Title: AXIN1 Axin-1 in Homo sapiens [O15169]

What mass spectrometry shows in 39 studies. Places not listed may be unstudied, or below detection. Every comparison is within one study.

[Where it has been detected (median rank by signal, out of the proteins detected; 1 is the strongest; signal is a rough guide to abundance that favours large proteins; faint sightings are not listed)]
  SEM cells  #2600 of 8100 (1 study)
  cancer cell lines  #3500 of 7300 (1 study)
  Mast97 cells  #3800 of 8700 (1 study)
  MAST109 cells  #4100 of 8700 (1 study)
  KCNR cells  #4300 of 8700 (1 study)
  soleus muscle  #3500 of 5800 (1 study)
  PANC-1 cells  #4300 of 7800 (1 study)
  LS180 cells  #5100 of 11000 (1 study)
  HEK293T cells  #4200 of 7600 (5 studies, 3200 to 6200)
  GP2d cells  #3900 of 6200 (1 study)
  HEK293 cells  #4100 of 6500 (4 studies, 930 to 6300)
  retinal pigment epithelium  #4400 of 7100 (1 study)
  K029A cells  #4200 of 6300 (1 study)
  urothelial cells (Homo sapiens with BK polyomavirus)  #4900 of 7500 (1 study)
  urothelial cells  #4900 of 7500 (1 study)
  renal proximal tubular epithelial cells (Homo sapiens with BK polyomavirus)  #5000 of 7500 (1 study)
  renal proximal tubular epithelial cells  #5000 of 7500 (1 study)
  LM2 cells  #5000 of 7400 (1 study)
  HCT116 cells  #6300 of 11000 (1 study)
  SK-MEL-28 cells  #6300 of 11000 (1 study)
  Flp-In T-REx 293 cells  #5600 of 8300 (1 study)
  Huh7 cells  #7000 of 11000 (1 study)

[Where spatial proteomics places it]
  cytosol, including cytoskeleton  HCC827 cells, NCI-H322 cells
  actin cytoskeleton  HEK293 cells

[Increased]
  MLN4924 vs DMSO in complete medium — human HEK293T cells — 2.1x (n=4)
  MLN4924 vs DMSO in cysteine-free medium — human HEK293T cells — 2.2x (n=4)

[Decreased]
  YRDC knockdown vs control knockdown, both in high threonine medium — human GSC456 glioblastoma stem cells — 1.3x (n=4)
  ATP5F1B knockout vs wild type — human HEK293 cells — 2.4x (n=3)
  chronic heat stress 39 °C for 1 day vs 37 °C, wild type — human HEK293T cells — 1.6x (n=3)
  chronic heat stress 39 °C for 4 days vs 37 °C, wild type — human HEK293T cells — 1.6x (n=3)
  chronic heat stress 39 °C for 1 day vs 37 °C, Hsp90α knockout — human HEK293T cells — 1.8x (n=3)
  chronic heat stress 39 °C for 4 days vs 37 °C, Hsp90α knockout — human HEK293T cells — 1.9x (n=3); this study has 2 more such comparisons
  narciclasine (24 h) vs DMSO — human HMC3 microglial cells — 2.2x (n=3)
  Torin2 (24 h) vs DMSO — human HMC3 microglial cells — 1.9x (n=3)
  day 1 vs day 0 of neuronal differentiation — H9 human embryonic stem cells differentiating into induced neurons by NGN2 induction — 1.3x (n=2)
  day 2 vs day 0 of neuronal differentiation — H9 human embryonic stem cells differentiating into induced neurons by NGN2 induction — 1.6x (n=2)
  day 4 vs day 0 of neuronal differentiation — H9 human embryonic stem cells differentiating into induced neurons by NGN2 induction — 1.4x (n=2)
  day 6 vs day 0 of neuronal differentiation — H9 human embryonic stem cells differentiating into induced neurons by NGN2 induction — 1.4x (n=2); this study has 3 more such comparisons
  iPSC 201B7 vs parental dermal fibroblasts — human induced pluripotent stem cells 201B7 vs human dermal fibroblasts HDF1388 in culture — 1.8x (n=3)
  day 3 of neuronal differentiation vs undifferentiated iPSCs — human KOLF2.1J iPSCs differentiated into neurons in culture — 1.6x (n=5)
  JPH203 vs untreated — human MIA PaCa-2 pancreatic cancer cells — 1.4x (n=3)
  doxycycline-induced CDS2 knockout vs DMSO vehicle — human OMM2.5 uveal melanoma cells expressing Cas9 with a doxycycline-inducible CDS2 sgRNA — 1.3x (n=3)
  48 h after enzymatic dissociation vs undissociated monolayer — human induced pluripotent stem cell-derived retinal pigment epithelium monolayers — 1.6x (n=3)

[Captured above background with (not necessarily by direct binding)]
  AXIN1 pull-down vs rabbit IgG, both DMSO 30 min — immunoprecipitates from human HCT116 cells — 46x (n=4)
  endosome APEX2 (2xFYVE) vs cytosolic APEX2 (NES) — streptavidin pull-downs of APEX2-biotinylated proteins from human HEK293T cells — 2x (n=3)
  His6-Max pull-down vs His6-GFP control pull-down — His6-tagged bait pull-downs on m-IMAC columns from human MCF-7 cell lysate — 3.7x (n=3, technical repeats)

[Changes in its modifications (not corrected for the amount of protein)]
  S217 phosphorylation (O15169): vvDD-IL2 vaccinia virus infection vs mock — human PANC-1 pancreatic carcinoma cells — 1.9x lower (n=4)
  S217 phosphorylation (O15169): 8 days vs 0 min of differentiation — human pluripotent stem cells differentiating into cerebral organoids — 1.3x lower (n=4)
  S486 phosphorylation (O15169): 10% serum (10 min) vs untreated — human HaCaT cells — 1.9x lower (n=4)
  S486 phosphorylation (O15169): DYRK1A(WT)-SFB overexpression vs parental — human RPE-1 retinal pigment epithelial cells — 1.6x lower (n=4)
  S579 phosphorylation (O15169): 10% serum (10 min) vs untreated — human ML-1 cells — 8.2x higher (n=4)
  S75 phosphorylation (O15169): CRP-XL (10 µg/ml, 5 min) vs resting — washed blood platelets from healthy adult volunteers — 1.3x lower (n=5)
  S77 phosphorylation (O15169): CRP-XL (10 µg/ml, 5 min) vs resting — washed blood platelets from healthy adult volunteers — 1.4x lower (n=5)
  S77 phosphorylation (O15169): 10% serum (10 min) vs untreated — human HaCaT cells — 1.7x lower (n=4)
  S77 phosphorylation (O15169): vvDD-IL2 vaccinia virus infection vs mock — human PANC-1 pancreatic carcinoma cells — 1.3x lower (n=4)
  T481 phosphorylation (O15169): 10% serum (10 min) vs untreated — human HaCaT cells — 1.7x lower (n=4)
  T79 phosphorylation (O15169): vvDD-IL2 vaccinia virus infection vs mock — human PANC-1 pancreatic carcinoma cells — 1.3x lower (n=4)